Probable elongation factor 1-beta/1-delta 1 (eef-1B.1), Caenorhabditis elegans [P34460]

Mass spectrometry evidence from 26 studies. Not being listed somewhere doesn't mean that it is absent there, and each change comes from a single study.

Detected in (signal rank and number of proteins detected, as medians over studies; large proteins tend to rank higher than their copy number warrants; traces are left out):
• L4 larva — #190 of 6000 (1 study)
• whole body — #220 of 4900 (8 studies, middle half 170 to 340)
• adult worm — #160 of 2100 (1 study)
• whole worm — #200 of 1400 (1 study)
• whole organism — #430 of 4800 (4 studies, 31 to 540)
• larva — #410 of 3300 (1 study)
• gonad — #400 of 2500 (1 study)
• gravid adult — #590 of 3400 (1 study)
• whole animal — #690 of 4300 (3 studies, 260 to 760)
• young adult — #760 of 4900 (3 studies, 530 to 2400)
• intestine — #550 of 2100 (1 study)
• germline — #330 of 720 (1 study)
• dauer larva — #840 of 3100 (1 study)

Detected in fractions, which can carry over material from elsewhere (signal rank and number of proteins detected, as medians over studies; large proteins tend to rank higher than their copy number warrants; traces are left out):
• L4 larva, mitochondria — #190 of 5900 (1 study)
• whole-animal lysate, soluble fraction — #340 of 4000 (1 study)
• whole-animal lysate, insoluble fraction — #740 of 2700 (1 study)

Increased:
• L3 larvae (exiting dauer) vs dauer larvae [whole daf-2(e1370) mutant Caenorhabditis elegans larvae]: 3.1-fold (n=3)
• added Sip1 vs no added chaperone [insoluble fraction of lysate from non-synchronized hsp-17 deletion Caenorhabditis elegans heated at 37 °C]: 2.2-fold (n=4)

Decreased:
• adult day 10 vs adult day 1 [single whole adult Caenorhabditis elegans worms]: 3.6-fold (n=10)
• adult day 5 vs adult day 1 [single whole adult Caenorhabditis elegans worms]: 1.9-fold (n=11)
• adult day 10 vs adult day 5 [single whole adult Caenorhabditis elegans worms]: 2-fold (n=10)
• day 6 vs day 0, wild type [insoluble protein aggregates from Caenorhabditis elegans]: 4.5-fold (n=3)
• adult day 12 vs adult day 2, both control RNAi [whole adult Caenorhabditis elegans worms fed E. coli HT115]: 1.5-fold (n=5)
• metformin (100 mM) vs untreated, in wild-type worms [whole wild-type Caenorhabditis elegans worms grown on E. coli]: 1.9-fold (n=3)